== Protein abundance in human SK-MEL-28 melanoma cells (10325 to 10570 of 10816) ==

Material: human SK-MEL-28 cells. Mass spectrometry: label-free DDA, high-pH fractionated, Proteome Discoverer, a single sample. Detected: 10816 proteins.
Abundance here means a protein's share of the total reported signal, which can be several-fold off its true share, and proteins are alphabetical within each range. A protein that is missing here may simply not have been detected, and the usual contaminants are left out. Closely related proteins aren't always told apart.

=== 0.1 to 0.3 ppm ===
ABCA7
ABHD3
ACSBG1
ADGRB1
ADH6
AIG1
AKR1D1
ANKRD34A
ATMIN
ATP1B2
ATP2C2
BCAS1
C12orf60
C1QTNF2
C8orf58
C9orf152
CACNA2D2
CAPN13
CCDC107
CCDC125
CCDC68
CECR2
CLIC2
CLIC5
CMC4
CNKSR2
CNTFR
COL26A1
CREBZF
CYREN
DAPK2
DDIT3
DDX25
DZIP1L
EFS
EIF4EBP3
EPN3
ERMAP
ETS2
F2RL1
FANCC
FBXO10
FGF13
FGFBP1
FGFR2
FHOD3
FOXO6
GMCL1
GPM6A
GRAMD1B
HAVCR1
HIPK3
HOXC9
HPN
IER5
IER5L
IKZF5
KITLG
KLK15
LGALS9
LONRF3
LYSMD4
MAGEA2
MANSC1
MAPK6
MEF2C
MKNK2
MMP8
MPPED2
MTMR8
MTURN
MUC17
MZF1
NCKAP5
NDUFC1
NEK2
NEURL1B
NSMF
NTN1
OGN
PEX11G
PID1
PLAAT4
PLEKHD1
PPM1K
PTCH1
PTPN4
PXMP2
RAB39A
RAB39B
RAI2
RALGPS1
RGL1
RHOU
RUNX2
SEPTIN4
SETD4
SH3YL1
SLC16A9
SLC39A5
SLITRK5
SNAP91
SPATA24
STX19
TBRG1
THSD1
TNNC1
TPPP3
TRIM7
WT1
ZDHHC16
ZDHHC23
ZKSCAN5
ZNF101
ZNF135
ZNF141
ZNF254
ZNF449
ZNF467
ZNF484
ZNF543
ZNF568
ZNF606
ZNF653
ZNF764
ZNF766
ZNF814
ZNF835
ZSCAN16

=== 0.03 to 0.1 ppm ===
AADAC
ABCC6
ACE2
ADAM12
AGPAT4
AKIRIN1
ALS2CL
ANKRA2
AOX1
APLP1
ARMCX4
ATP6V1C2
BCL2L11
BMP2
CACNB2
CARD14
CCDC149
CCDC15
CCNF
CDC42EP5
CDS1
CFTR
CREB3L4
CRLF1
CYP4V2
DACT1
DCAF4L2
DCDC2
DEDD
DNAJC22
DQX1
EFNA1
EPOP
FBXO16
FBXO34
FGF5
FOXB1
FUT10
GAL
GDPD5
GPR176
GPT
HERC3
HNF4G
HOXD3
HSH2D
ICAM5
ICOSLG
ID4
IER2
IL22RA1
IL27RA
IRX2
IRX5
ITGBL1
KLHDC8B
LAMA2
LMO4
LRRC46
LYPD3
MAFK
MARCHF8
MT-CO1
MUC15
MYPOP
NAALADL2
ODAD4
ONECUT1
PADI1
PDE9A
PLEKHM3
POPDC1
ROS1
SALL4
SCNN1A
SIX5
SLX1A
SMOC2
SMPD3
SOX2
ST7L
STX1A
TEAD2
TIFA
TMTC4
TNFSF10
TRIB1
TRIM35
TRIM45
TTC22
UBXN10
VEGFC
VIPR1
XKR8
XRCC2
ZBED6
ZFP36
ZNF174
ZNF180
ZNF225
ZNF274
ZNF300
ZNF341
ZNF345
ZNF496
ZNF569
ZNF57
ZNF570
ZNF585B
ZNF620
ZNF69
ZNF714
ZNF74
ZNF773
ZNF805
ZNF875
ZNF91